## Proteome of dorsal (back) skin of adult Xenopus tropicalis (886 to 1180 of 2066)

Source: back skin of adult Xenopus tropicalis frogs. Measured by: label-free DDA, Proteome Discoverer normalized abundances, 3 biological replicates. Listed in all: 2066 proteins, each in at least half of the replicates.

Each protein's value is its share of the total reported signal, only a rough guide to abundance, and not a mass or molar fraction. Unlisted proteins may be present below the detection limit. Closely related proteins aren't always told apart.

| rank | symbol | protein id | description | abundance (ppm) | detected in |
| --- | --- | --- | --- | --- | --- |
| 886 | ola1 | A0A6I8SL26 | Obg-like ATPase 1 | 46 | 3/3 |
| 887 | arhgdib | Q6DF26 | Rho GDP dissociation inhibitor (GDI) beta | 46 | 3/3 |
| 888 | cfb | A0A803JRJ8 | Complement factor B | 46 | 3/3 |
| 889 | srpx | F7B286 | Sushi repeat containing protein X-linked | 45 | 3/3 |
| 890 | dctn1 | A0A8J0SDU8 | Dynactin subunit 1 | 45 | 3/3 |
| 891 | A0A803K6C5 | A0A803K6C5 | Proteasome subunit alpha type-1 | 45 | 3/3 |
| 892 | c1qbp | F7C800 | Complement component 1 Q subcomponent-binding protein, mitochondrial | 45 | 3/3 |
| 893 | ptmap12 | Q28G57 | Novel protein similar to prothymosin, alpha | 45 | 3/3 |
| 894 | rpl17 | Q6DEU4 | 60S ribosomal protein L17 | 44 | 3/3 |
| 895 | capns2 | A0A803K2K9 | Calpain small subunit 1 | 44 | 3/3 |
| 896 | pkm | Q28HE2 | Pyruvate kinase | 44 | 3/3 |
| 897 | gart | A0A6I8RNQ3 | Trifunctional purine biosynthetic protein adenosine-3 | 44 | 3/3 |
| 898 | sfxn3 | A0A803J5G6 | Sidoreflexin | 44 | 3/3 |
| 899 | LOC116411705 | A0A803JZK3 | Prolevitide-like | 44 | 2/3 |
| 900 | darmin | A0A803KJR8 | M20_dimer domain-containing protein | 44 | 3/3 |
| 901 | tubb4 | Q6P2W6 | Elongation factor Tu | 44 | 3/3 |
| 902 | acadm | A0A8J0QQZ7 | Medium-chain specific acyl-CoA dehydrogenase, mitochondrial | 44 | 3/3 |
| 903 | add3 | F6ZGA3 | Adducin 3 | 44 | 3/3 |
| 904 | vars1 | A0A6I8RI98 | Valine--tRNA ligase | 44 | 3/3 |
| 905 | ppp3ca | A0A6I8RJB4 | Serine/threonine-protein phosphatase | 43 | 3/3 |
| 906 | rpl35 | B0JZY7 | 60S ribosomal protein L35 | 43 | 3/3 |
| 907 | LOC100493121 | A0A8J0SD97 | myosin-4 | 43 | 3/3 |
| 908 | srm | A0A6I8PTN9 | Spermidine synthase | 43 | 3/3 |
| 909 | LOC100494108 | A0A8J1JLH6 | Acireductone dioxygenase | 42 | 3/3 |
| 910 | mpdu1 | Q28FR0 | Mannose-P-dolichol utilization defect 1 protein homolog | 42 | 3/3 |
| 911 | acot9 | A0A6I8R0C7 | Acyl-CoA thioesterase 9 | 42 | 3/3 |
| 912 | fah | A0A6I8QWA6 | Fumarylacetoacetase | 42 | 3/3 |
| 913 | hnrnpl | F6V4Z5 | Heterogeneous nuclear ribonucleoprotein L | 42 | 3/3 |
| 914 | A0A803JYB8 | A0A803JYB8 | Minor histocompatibility antigen H13 | 42 | 3/3 |
| 915 | me3 | A0A6I8Q7X5 | Malic enzyme | 41 | 3/3 |
| 916 | prkar1a | Q5BL84 | Protein kinase cAMP-dependent type I regulatory subunit alpha | 41 | 3/3 |
| 917 | LOC100494201 | A0A1B8Y1L3 | Phospholipase A2 inhibitor subunit gamma B | 41 | 3/3 |
| 918 | XENTR_v90027135mg | A0A1B8YA37 | M20_dimer domain-containing protein | 41 | 3/3 |
| 919 | hnrnpm | F7C3Q6 | Heterogeneous nuclear ribonucleoprotein M | 41 | 3/3 |
| 920 | macroh2a1 | Q5FWR2 | Core histone macro-H2A | 41 | 3/3 |
| 921 | sucla2 | A0A6I8SXD7 | Succinate--CoA ligase | 41 | 3/3 |
| 922 | itih4 | A0A6I8SSC0 | Inter-alpha-trypsin inhibitor heavy chain family member 4 | 41 | 3/3 |
| 923 | rps26 | Q6DDC9 | 40S ribosomal protein S26 | 41 | 3/3 |
| 924 | smtn | A0A8J0SYE9 | smoothelin isoform X2 | 40 | 3/3 |
| 925 | ank2 | A0A8J0STX7 | ankyrin-2 isoform X8 | 40 | 3/3 |
| 926 | purb | F6X2I7 | Purine-rich element-binding protein B | 40 | 3/3 |
| 927 | A0A6I8R6B5 | A0A6I8R6B5 | Purkinje cell protein 4 | 40 | 3/3 |
| 928 | cse1l | B2GU98 | Exportin-2 | 40 | 3/3 |
| 929 | ehd4 | A0A8J0Q8V4 | EH domain-containing protein 4 | 40 | 3/3 |
| 930 | ndufv2 | A0A803KHQ3 | NADH dehydrogenase [ubiquinone] flavoprotein 2, mitochondrial | 40 | 3/3 |
| 931 | ctsd | A0A6I8QD21 | Cathepsin D | 40 | 3/3 |
| 932 | psmd3 | F6YQ90 | Proteasome 26S subunit, non-ATPase 3 | 40 | 3/3 |
| 933 | napa | Q5M8J7 | N-ethylmaleimide-sensitive factor attachment protein, alpha | 40 | 3/3 |
| 934 | stt3a | F6T963 | dolichyl-diphosphooligosaccharide--protein glycotransferase | 39 | 3/3 |
| 935 | mtpn | Q6P1S6 | Myotrophin | 39 | 3/3 |
| 936 | psma7 | Q6P8E6 | Proteasome subunit alpha type | 39 | 3/3 |
| 937 | ppp1r7 | Q6DIQ3 | Protein phosphatase 1 regulatory subunit 7 | 39 | 3/3 |
| 938 | capza2 | Q07GA5 | F-actin-capping protein subunit alpha | 39 | 3/3 |
| 939 | epb41l3 | A0A8J0SH13 | band 4.1-like protein 3 isoform X12 | 39 | 3/3 |
| 940 | atp1a3 | B1H2M4 | Sodium/potassium-transporting ATPase subunit alpha | 39 | 3/3 |
| 941 | qpct | Q28IZ1 | glutaminyl-peptide cyclotransferase | 38 | 3/3 |
| 942 | bckdhb | A0A6I8RUN6 | Branched chain keto acid dehydrogenase E1, beta polypeptide | 38 | 3/3 |
| 943 | krt23 | A0A6I8R639 | Keratin 23 | 38 | 2/3 |
| 944 | psmd6 | Q6P2Y7 | 26S proteasome non-ATPase regulatory subunit 6 | 38 | 3/3 |
| 945 | cd44 | F6PZ03 | CD44 antigen | 38 | 3/3 |
| 946 | cenpe | A0A803JAX9 | Centromere protein E | 38 | 3/3 |
| 947 | tgm1 | F7DL32 | Transglutaminase 1 | 38 | 3/3 |
| 948 | pgls | A0A6I8QGW7 | 6-phosphogluconolactonase | 38 | 3/3 |
| 949 | scgn | Q0VFG3 | Secretagogin | 38 | 3/3 |
| 950 | reep5 | Q5M8K7 | Receptor expression-enhancing protein | 38 | 3/3 |
| 951 | arpc5l | Q28CC5 | Actin-related protein 2/3 complex subunit 5 | 37 | 3/3 |
| 952 | rab14 | Q68FA1 | Ras-related protein Rab-14 | 37 | 3/3 |
| 953 | arpc1a | F7BJ13 | Actin-related protein 2/3 complex subunit | 37 | 3/3 |
| 954 | eif4h | A0A6I8QC46 | Eukaryotic translation initiation factor 4H | 37 | 3/3 |
| 955 | gnpda1 | F7B2V6 | Glucosamine-6-phosphate isomerase | 37 | 3/3 |
| 956 | aldh1l2 | F6WMV5 | 10-formyltetrahydrofolate dehydrogenase | 37 | 3/3 |
| 957 | A0A803KCC3 | A0A803KCC3 | Pept_C1 domain-containing protein | 37 | 3/3 |
| 958 | eif4g1 | F7CS15 | Eukaryotic translation initiation factor 4 gamma, 1 | 37 | 3/3 |
| 959 | LOC100488346 | A0A8J1J4C1 | Calcium-transporting ATPase | 37 | 3/3 |
| 960 | cttn | A0A6I8QSL4 | Cortactin | 37 | 3/3 |
| 961 | LOC101733634 | A0A803JU25 | Beta-microseminoprotein | 37 | 3/3 |
| 962 | LOC100485680 | A0A1B8Y732 | Nicotinamide N-methyltransferase | 37 | 2/3 |
| 963 | lama4 | A0A6I8SML1 | Laminin subunit alpha 4 | 37 | 3/3 |
| 964 | paics.1 | A0A8J1J096 | Uncharacterized protein paics.1 isoform X3 | 36 | 3/3 |
| 965 | LOC100496372 | A0A803JD62 | Uncharacterized LOC100496372 | 36 | 3/3 |
| 966 | entpd2 | F7C9S9 | Ectonucleoside triphosphate diphosphohydrolase 2 | 36 | 3/3 |
| 967 | ap1b1 | A0A6I8SND5 | AP complex subunit beta | 36 | 3/3 |
| 968 | eif1b | Q6P8F5 | Eukaryotic Translation initiation factor 1B | 35 | 3/3 |
| 969 | eif3k | Q28C65 | Eukaryotic translation initiation factor 3 subunit K | 35 | 3/3 |
| 970 | tom1 | Q28D28 | Target of myb1 (Chicken) | 35 | 3/3 |
| 971 | LOC100498581 | A0A6I8PZ84 | apoptosis-inducing factor 3 | 35 | 3/3 |
| 972 | impdh2 | Q66JD5 | Inosine-5'-monophosphate dehydrogenase | 35 | 3/3 |
| 973 | rab6a | A0A803J357 | RAB6A, member RAS oncogene family | 35 | 3/3 |
| 974 | krt78.3 | A0A6I8S576 | Keratin 78, gene 4 | 35 | 3/3 |
| 975 | rab27a | A0A6I8PW45 | small monomeric GTPase | 35 | 3/3 |
| 976 | pafah1b2 | A0A8J0R386 | platelet-activating factor acetylhydrolase IB subunit beta isoform X2 | 35 | 3/3 |
| 977 | arpc1b | F7DTW2 | Actin-related protein 2/3 complex subunit | 35 | 3/3 |
| 978 | macroh2a2 | A0A6I8SQL7 | Core histone macro-H2A | 35 | 3/3 |
| 979 | hprt1 | F6PU83 | Hypoxanthine phosphoribosyltransferase | 34 | 3/3 |
| 980 | cox2 | Q5G7I7 | Cytochrome c oxidase subunit 2 | 34 | 3/3 |
| 981 | prkaca | A0A6I8R2A6 | cAMP-dependent protein kinase | 34 | 3/3 |
| 982 | flnc | A0A8J0QHN3 | filamin-C isoform X3 | 34 | 3/3 |
| 983 | rap1a | F6ZE26 | RAP1A, member of RAS oncogene family | 34 | 3/3 |
| 984 | A0A803J2L5 | A0A803J2L5 | Protein disulfide-isomerase A5 | 34 | 3/3 |
| 985 | immt | F6X1D9 | MICOS complex subunit MIC60 | 34 | 3/3 |
| 986 | sec31b | F7BHH7 | HMG box-containing protein 4 | 34 | 3/3 |
| 987 | mtap | A0A803KL15 | S-methyl-5'-thioadenosine phosphorylase | 33 | 3/3 |
| 988 | g3bp1 | F6VEE7 | GTPase activating protein (SH3 domain) binding protein 1 | 33 | 3/3 |
| 989 | tollip | Q6DFR0 | Toll-interacting protein | 33 | 3/3 |
| 990 | nqo1 | A0A6I8SF54 | NAD(P)H dehydrogenase, quinone 1 | 33 | 3/3 |
| 991 | pdcd6 | Q66JK2 | Programmed cell death 6 | 33 | 3/3 |
| 992 | atp5pb | Q6P8D3 | ATP synthase subunit b | 33 | 3/3 |
| 993 | kng1 | A0A6I8SU67 | Kininogen 1 | 33 | 3/3 |
| 994 | itgav | A0A6I8QRV8 | Integrin subunit alpha V | 33 | 3/3 |
| 995 | sardh | A0A803JPZ6 | Sarcosine dehydrogenase | 33 | 3/3 |
| 996 | snrpd2 | Q6DDC4 | Small nuclear ribonucleoprotein Sm D2 | 33 | 3/3 |
| 997 | scpep1 | A0A803JNJ8 | Carboxypeptidase | 33 | 3/3 |
| 998 | dync1i2 | A0A8J0SXT7 | cytoplasmic dynein 1 intermediate chain 2 isoform X2 | 33 | 3/3 |
| 999 | XB5806080 | A0A6I8PV81 | Immununoglobulin light chain | 32 | 3/3 |
| 1000 | pck2 | A0A8J0SHA1 | phosphoenolpyruvate carboxykinase (GTP) | 32 | 3/3 |
| 1001 | nebl | A0A803K6T2 | Nebulette | 32 | 2/3 |
| 1002 | krt9.2 | A0A6I8SAS8 | Keratin 9, gene 2 | 32 | 3/3 |
| 1003 | pglyrp2 | A0A803K4V7 | Peptidoglycan recognition protein 2 | 32 | 3/3 |
| 1004 | psmb2 | Q5XH87 | Proteasome subunit beta | 32 | 3/3 |
| 1005 | srp72 | A0A6I8PU90 | Signal recognition particle subunit SRP72 | 32 | 3/3 |
| 1006 | alad | A0A6I8QPW8 | Delta-aminolevulinic acid dehydratase | 32 | 3/3 |
| 1007 | fkbp11 | A0A8J0R8E3 | peptidylprolyl isomerase | 32 | 3/3 |
| 1008 | fbln1 | A0A8J1JCG5 | Fibulin-1 | 32 | 3/3 |
| 1009 | gby | A0A8J0QUY2 | cytoglobin | 32 | 3/3 |
| 1010 | krt18 | Q6P864 | Keratin, type I cytoskeletal 18 | 32 | 3/3 |
| 1011 | srp54 | Q6P862 | Signal recognition particle 54 kDa protein | 32 | 3/3 |
| 1012 | pdlim5 | A0A6I8RYN6 | PDZ and LIM domain 5 | 32 | 3/3 |
| 1013 | anxa1.3 | A0A803JDS0 | Annexin | 32 | 3/3 |
| 1014 | LOC594893 | Q5BKE9 | LOC594893 protein | 32 | 2/3 |
| 1015 | mgst3 | Q6DDA5 | Microsomal Glutathione S-transferase 3 | 32 | 3/3 |
| 1016 | c1rl-prov | Q4VA71 | C1rl-prov protein | 31 | 3/3 |
| 1017 | surf4.1 | Q28IU7 | Surfeit locus protein 4 | 31 | 3/3 |
| 1018 | atp5mg | F6Z1X5 | ATP synthase subunit | 31 | 3/3 |
| 1019 | ppa2 | F7E3Z3 | inorganic diphosphatase | 31 | 3/3 |
| 1020 | ndufs3 | Q28H74 | NADH dehydrogenase [ubiquinone] iron-sulfur protein 3, mitochondrial | 31 | 3/3 |
| 1021 | rap1b | Q640R7 | Ras-related protein Rap-1b | 31 | 3/3 |
| 1022 | tmem35b | A0A6I8PVX2 | Transmembrane protein 35B | 31 | 3/3 |
| 1023 | blvrb | A0A6I8SEW4 | Biliverdin reductase B | 31 | 3/3 |
| 1024 | dlg1 | F7A6Y5 | Disks large homolog 1 | 31 | 3/3 |
| 1025 | parva | A0A803JE86 | Parvin alpha | 31 | 3/3 |
| 1026 | slc4a1 | A0A6I8QVY8 | Anion exchange protein | 31 | 3/3 |
| 1027 | krt78.9 | B1H309 | Krt5.4 protein | 31 | 3/3 |
| 1028 | abce1 | Q6GL91 | ATP-binding cassette sub-family E member 1 | 31 | 3/3 |
| 1029 | MGC89163 | Q6DJ80 | Clusterin | 31 | 3/3 |
| 1030 | pacsin3 | A0A6I8RPN6 | Protein kinase C and casein kinase substrate in neurons 3 | 30 | 3/3 |
| 1031 | sec23b | Q28DM5 | Protein transport protein SEC23 | 30 | 3/3 |
| 1032 | camk2g | A0A8J0SRG1 | calcium/calmodulin-dependent protein kinase | 30 | 3/3 |
| 1033 | ehd1 | Q6DIP4 | EH domain-containing protein 1 | 30 | 3/3 |
| 1034 | kpna3 | Q28EX2 | Importin subunit alpha | 30 | 3/3 |
| 1035 | arl1 | A0A803JUM5 | ADP ribosylation factor-like GTPase 1 | 30 | 3/3 |
| 1036 | mcu | A0A6I8SHG3 | Calcium uniporter protein | 30 | 3/3 |
| 1037 | LOC100127856 | F7B6B2 | Matrix metalloproteinase-18 | 30 | 3/3 |
| 1038 | h2az2 | Q5BJ65 | Histone H2A.V | 30 | 3/3 |
| 1039 | myef2 | B1H2J9 | Myelin expression factor 2 | 30 | 3/3 |
| 1040 | sec23a | A0A8J1ILS5 | Protein transport protein SEC23 | 30 | 3/3 |
| 1041 | ecm2 | A0A8J1JGF7 | extracellular matrix protein 2 | 30 | 3/3 |
| 1042 | hmgb2 | F7AP92 | High mobility group box 2 | 30 | 3/3 |
| 1043 | mapre1 | Q6P848 | Microtubule-associated protein RP/EB family member 1 | 30 | 3/3 |
| 1044 | rab3d | A0A803KJ17 | Ras-related protein Rab-3 | 30 | 3/3 |
| 1045 | ganab | A0A8J0QZ98 | neutral alpha-glucosidase AB isoform X2 | 30 | 3/3 |
| 1046 | crtap | A0A6I8PZM9 | Cartilage associated protein | 30 | 3/3 |
| 1047 | srprb | Q6P860 | Signal recognition particle receptor subunit beta | 30 | 3/3 |
| 1048 | lpp | A0A6I8SIM2 | LIM domain containing preferred translocation partner in lipoma | 29 | 3/3 |
| 1049 | dbnl | A0A8J1J668 | drebrin-like protein isoform X2 | 29 | 3/3 |
| 1050 | strap | A0A803JAE0 | Serine/threonine kinase receptor-associated protein | 29 | 3/3 |
| 1051 | khdrbs1 | A0A8J0S7R2 | KH domain-containing, RNA-binding, signal transduction-associated protein 1 isoform X2 | 29 | 3/3 |
| 1052 | ide | A0A6I8SBN7 | Insulin degrading enzyme | 29 | 3/3 |
| 1053 | cdh3 | A0A6I8SGR2 | Cadherin 3 | 29 | 3/3 |
| 1054 | uso1 | A0A6I8S1T7 | General vesicular transport factor p115 | 29 | 3/3 |
| 1055 | vapb | Q6P7K7 | VAMP (vesicle-associated membrane protein)-associated protein B and C | 29 | 3/3 |
| 1056 | sccpdh | A0A6I8QG67 | Saccharopine dehydrogenase (putative) | 29 | 3/3 |
| 1057 | uchl3 | Q28GY5 | Ubiquitin carboxyl-terminal hydrolase | 29 | 3/3 |
| 1058 | lasp1 | Q66KD2 | LIM and SH3 domain protein 1 | 29 | 3/3 |
| 1059 | rtn4 | F6ZNT8 | Reticulon | 29 | 3/3 |
| 1060 | tmed9 | Q5XGA7 | Hypothetical LOC496564 | 29 | 3/3 |
| 1061 | eif4b | A0A6I8Q3Q5 | Eukaryotic translation initiation factor 4B | 29 | 3/3 |
| 1062 | eif2s2 | A0A803KHF0 | Eukaryotic translation initiation factor 2 subunit beta | 29 | 3/3 |
| 1063 | mapk14 | A0A6I8Q7W0 | mitogen-activated protein kinase | 29 | 3/3 |
| 1064 | rangap1 | B1H2L8 | Ran GTPase-activating protein 1 | 29 | 3/3 |
| 1065 | skic8 | Q6PBD6 | Superkiller complex protein 8 | 29 | 3/3 |
| 1066 | A0A803JY11 | A0A803JY11 | Alpha-2-macroglobulin | 28 | 3/3 |
| 1067 | gdi1 | A0A1B8Y2F0 | Rab GDP dissociation inhibitor | 28 | 3/3 |
| 1068 | ptgr2 | F7BWW5 | Prostaglandin reductase 2 | 28 | 3/3 |
| 1069 | serpinb1 | Q5I0S8 | Leukocyte elastase inhibitor | 28 | 3/3 |
| 1070 | phospho1 | A0A6I8PRS6 | Phosphatase, orphan 1 | 28 | 3/3 |
| 1071 | nckap1 | A0A6I8R4E2 | NCK-associated protein 1 | 28 | 3/3 |
| 1072 | XB5894820 | A9JSE2 | LOC100135146 protein | 28 | 3/3 |
| 1073 | LOC100488099 | A0A6I8SMI9 | Alcohol dehydrogenase 1A (class I), alpha polypeptide | 28 | 3/3 |
| 1074 | nptn | Q28HZ9 | Neuroplastin | 28 | 3/3 |
| 1075 | usp7 | A0A6I8SNJ5 | Ubiquitin carboxyl-terminal hydrolase 7 | 28 | 3/3 |
| 1076 | cpq | A0A6I8Q376 | Carboxypeptidase Q | 28 | 3/3 |
| 1077 | acp1 | A0A6I8PKB6 | Low molecular weight phosphotyrosine protein phosphatase | 28 | 3/3 |
| 1078 | pnliprp3 | A0A8J1JXC7 | Triacylglycerol lipase | 28 | 3/3 |
| 1079 | appl2 | A0A6I8QQW0 | Adaptor protein, phosphotyrosine interacting with PH domain and leucine zipper 2 | 28 | 3/3 |
| 1080 | rab18 | Q28D30 | RAB18, member RAS oncogene family | 28 | 3/3 |
| 1081 | ak4 | A0A803JVY4 | Adenylate kinase 4, mitochondrial | 28 | 3/3 |
| 1082 | pepd | A0A6I8PR55 | Peptidase D | 28 | 3/3 |
| 1083 | slc3a2 | F6YKM8 | 4F2 cell-surface antigen heavy chain | 28 | 3/3 |
| 1084 | LOC100495212 | A0A803J2Y6 | Myosin-4-like | 28 | 3/3 |
| 1085 | LOC116409670 | A0A8J1J8Z9 | fibulin-1-like | 27 | 3/3 |
| 1086 | col4a2 | F6TF09 | Collagen, type IV, alpha 2 | 27 | 3/3 |
| 1087 | ipo7 | B5DE96 | Importin-7 | 27 | 3/3 |
| 1088 | podn | A0A6I8QGI8 | Podocan | 27 | 3/3 |
| 1089 | sdhb | A0A803KFL7 | Succinate dehydrogenase [ubiquinone] iron-sulfur subunit, mitochondrial | 27 | 3/3 |
| 1090 | rtcb | A0A5S6LT01 | RNA-splicing ligase RtcB homolog | 27 | 3/3 |
| 1091 | cspg4 | A0A6I8PV84 | Chondroitin Sulfate proteoglycan 4 | 27 | 3/3 |
| 1092 | scel | A0A8J0T151 | sciellin isoform X6 | 27 | 3/3 |
| 1093 | sf3b1 | A0A6I8QK95 | Splicing factor 3B subunit 1 | 27 | 3/3 |
| 1094 | tgm3l.2 | A0A803JY64 | Transglutaminase 3 like, gene 2 | 27 | 3/3 |
| 1095 | rab11a | Q28HH1 | RAB11A, member RAS oncogene family | 27 | 3/3 |
| 1096 | A0A6I8RH99 | A0A6I8RH99 | AP-2 complex subunit alpha | 27 | 3/3 |
| 1097 | chmp4b | Q6GL11 | Charged multivesicular body protein 4b | 27 | 3/3 |
| 1098 | rab5b | F7CJ19 | RAB5B, member RAS oncogene family | 27 | 3/3 |
| 1099 | srsf3 | A0A8J0SH16 | serine/arginine-rich splicing factor 3 isoform X3 | 26 | 3/3 |
| 1100 | LOC100135405 | A9UMU1 | Catechol O-methyltransferase | 26 | 3/3 |
| 1101 | tfg | A0A8J0PF12 | protein TFG | 26 | 3/3 |
| 1102 | suclg2 | A0A1B8YAJ2 | Succinate--CoA ligase | 26 | 3/3 |
| 1103 | acat2 | Q6P802 | Acetyl-CoA acetyltransferase 2 | 26 | 3/3 |
| 1104 | LOC116408250 | A0A6I8SGH2 | Resistin-like beta | 26 | 3/3 |
| 1105 | pygb | A0A6I8PZI8 | Alpha-1,4 glucan phosphorylase | 26 | 3/3 |
| 1106 | srsf1 | Q6DII2 | Serine/arginine-rich splicing factor 1 | 26 | 3/3 |
| 1107 | LOC100486672 | A0A803K4P0 | Histone H2A | 26 | 3/3 |
| 1108 | lars1 | A0A6I8SS83 | leucine--tRNA ligase | 26 | 3/3 |
| 1109 | fam120c | A0A8J1ILA1 | constitutive coactivator of PPAR-gamma-like protein 2 isoform X1 | 26 | 3/3 |
| 1110 | nt5c1a | Q6P646 | 5'-nucleotidase, cytosolic IA | 26 | 3/3 |
| 1111 | copz1 | Q28HL1 | Coatomer subunit zeta | 26 | 3/3 |
| 1112 | pdcd4 | Q6DFN6 | Programmed cell death protein 4 | 26 | 3/3 |
| 1113 | cnpy2 | A0A803KH03 | Canopy FGF-signaling regulator 2 | 26 | 3/3 |
| 1114 | rtraf | A0A8J0QSU5 | RNA transcription, translation and transport factor protein | 26 | 3/3 |
| 1115 | LOC733498 | Q0VFC3 | LOC733498 protein | 26 | 3/3 |
| 1116 | sirt2 | F6U8M9 | Sirtuin 2 | 26 | 3/3 |
| 1117 | serpina10 | A0A6I8Q3N7 | Serpin peptidase inhibitor, clade A (alpha-1 antiproteinase, antitrypsin), member 10 | 26 | 3/3 |
| 1118 | erh | A0A6I8Q9M9 | Enhancer of rudimentary homolog | 26 | 3/3 |
| 1119 | ralb | A4IHU1 | small monomeric GTPase | 26 | 3/3 |
| 1120 | eif3l | A0A6I8PVS0 | Eukaryotic translation initiation factor 3 subunit L | 26 | 3/3 |
| 1121 | tpd52l2 | A0A8J1IWR8 | tumor protein D54 isoform X1 | 25 | 3/3 |
| 1122 | LOC116406892 | A0A8J1IQB0 | protein PELPK1-like isoform X2 | 25 | 3/3 |
| 1123 | eif4ebp2 | F7BX46 | Eukaryotic translation initiation factor 4E-binding protein 2 | 25 | 3/3 |
| 1124 | prep | A0A6I8QI33 | Prolyl endopeptidase | 25 | 3/3 |
| 1125 | stom | A0A803K5Z0 | Stomatin | 25 | 3/3 |
| 1126 | rheb | B7ZST5 | GTP-binding protein Rheb | 25 | 3/3 |
| 1127 | XENTR_v90027194mg | A0A1B8Y3A4 | Dynamin-1-like protein | 25 | 3/3 |
| 1128 | ubtf | A0A6I8SQ12 | Upstream-binding transcription factor | 25 | 3/3 |
| 1129 | B4F730 | B4F730 | KIF7 protein | 25 | 2/3 |
| 1130 | marveld1 | F6UBT2 | Dihydropyrimidinase | 25 | 3/3 |
| 1131 | hnrnpk | A0A8J1J845 | Heterogeneous nuclear ribonucleoprotein K | 25 | 3/3 |
| 1132 | grk5 | A0A803JPX4 | G protein-coupled receptor kinase 5 | 25 | 3/3 |
| 1133 | mpst | Q6DK76 | Sulfurtransferase | 25 | 3/3 |
| 1134 | gcat | A0A6I8Q0A2 | Glycine C-acetyltransferase | 25 | 3/3 |
| 1135 | apoh | A0A803J8P5 | Beta-2-glycoprotein 1 | 25 | 3/3 |
| 1136 | gsto1 | F7ANT3 | Glutathione S-transferase omega | 25 | 3/3 |
| 1137 | ttn | A0A8J1IT54 | titin isoform X3 | 24 | 3/3 |
| 1138 | ddx6 | Q0IHV9 | Probable ATP-dependent RNA helicase ddx6 | 24 | 3/3 |
| 1139 | ppa1 | F6PVD4 | inorganic diphosphatase | 24 | 3/3 |
| 1140 | mtdh | A0A6I8SCE6 | Metadherin | 24 | 3/3 |
| 1141 | ube2d3 | A0A6I8Q6P0 | Ubiquitin conjugating enzyme E2 D3 | 24 | 3/3 |
| 1142 | cpa3 | A0A6I8SCX3 | Carboxypeptidase A3 | 24 | 3/3 |
| 1143 | hnrnpu | A0A6I8QCB0 | Heterogeneous nuclear ribonucleoprotein U (scaffold attachment factor A) | 24 | 3/3 |
| 1144 | hdgf | Q5BL71 | Heparin binding growth factor | 24 | 3/3 |
| 1145 | LOC101734099 | F7DSM6 | Complement C3 | 24 | 3/3 |
| 1146 | eci1 | F7CKL9 | Dodecenoyl-Coenzyme A delta isomerase (3,2 trans-enoyl-Coenzyme A isomerase) | 24 | 3/3 |
| 1147 | thop1 | A0A6I8RZI0 | Thimet oligopeptidase 1 | 24 | 3/3 |
| 1148 | p3h1 | A1A5F1 | procollagen-proline 3-dioxygenase | 24 | 3/3 |
| 1149 | stip1 | A0A6I8S6G4 | Stress-induced-phosphoprotein 1 | 24 | 3/3 |
| 1150 | pah | Q4VBE2 | phenylalanine 4-monooxygenase | 24 | 3/3 |
| 1151 | rpl38 | F7BSQ1 | 60S ribosomal protein L38 | 24 | 3/3 |
| 1152 | vill | Q6GL36 | Villin-1 | 24 | 3/3 |
| 1153 | ap2m1 | Q6P856 | AP-2 complex subunit mu | 24 | 3/3 |
| 1154 | sf3a1 | A0A8J1IPG9 | splicing factor 3A subunit 1 isoform X2 | 24 | 3/3 |
| 1155 | plg | A0A6I8SG02 | Plasminogen | 24 | 3/3 |
| 1156 | sfpq | A0A803JN36 | Splicing factor proline and glutamine-rich | 24 | 3/3 |
| 1157 | LOC100498522 | A0A6I8PWL3 | Probable 2-ketogluconate reductase | 24 | 3/3 |
| 1158 | spcs2 | Q5M8Y1 | Signal peptidase complex subunit 2 | 24 | 3/3 |
| 1159 | hnrnpdl | A0A6I8QHR1 | Heterogeneous nuclear ribonucleoprotein D-like | 24 | 3/3 |
| 1160 | ndufab1 | Q6AZL3 | Acyl carrier protein | 24 | 3/3 |
| 1161 | upf1 | A0A6I8T1P3 | UPF1 regulator of nonsense transcripts homolog | 24 | 3/3 |
| 1162 | pccb | F6T2S5 | Propionyl-CoA carboxylase subunit beta | 24 | 3/3 |
| 1163 | papss1 | A0A8J1J7K1 | bifunctional 3'-phosphoadenosine 5'-phosphosulfate synthase 1 isoform X1 | 23 | 3/3 |
| 1164 | hmgn3 | A0A803KJI2 | MGC89178 protein | 23 | 3/3 |
| 1165 | tst | A4QNC5 | Tst protein | 23 | 3/3 |
| 1166 | tln2 | F6TBH4 | Talin 2 | 23 | 3/3 |
| 1167 | rsu1 | A0A803J9W9 | Ras suppressor protein 1 | 23 | 3/3 |
| 1168 | crk | Q6GLF5 | V-crk avian sarcoma virus CT10 oncogene homolog | 23 | 3/3 |
| 1169 | yars1 | A0A6I8PN41 | Tyrosine--tRNA ligase | 23 | 3/3 |
| 1170 | plcb4 | A0A6I8RAC7 | 1-phosphatidylinositol 4,5-bisphosphate phosphodiesterase | 23 | 3/3 |
| 1171 | l3hypdh | A0A6I8RTI1 | trans-L-3-hydroxyproline dehydratase | 23 | 3/3 |
| 1172 | ift88 | F6X5Z9 | Calcium-transporting ATPase | 23 | 3/3 |
| 1173 | uchl5 | A0A6I8R594 | Ubiquitin carboxyl-terminal hydrolase | 23 | 3/3 |
| 1174 | rps28p9 | Q0VGV3 | 40S ribosomal protein S28 | 23 | 3/3 |
| 1175 | synj2bp | A9JTW3 | Synaptojanin 2 binding protein | 23 | 3/3 |
| 1176 | gorasp2 | F6T9T0 | Golgi reassembly stacking protein 2 | 22 | 3/3 |
| 1177 | strn | A0A6I8SGM2 | Striatin | 22 | 3/3 |
| 1178 | hsdl2 | Q66KC4 | Hydroxysteroid dehydrogenase-like protein 2 | 22 | 3/3 |
| 1179 | bcap31 | F7C2T3 | Endoplasmic reticulum transmembrane protein | 22 | 3/3 |
| 1180 | denr | F6UZH9 | Density-regulated protein | 22 | 3/3 |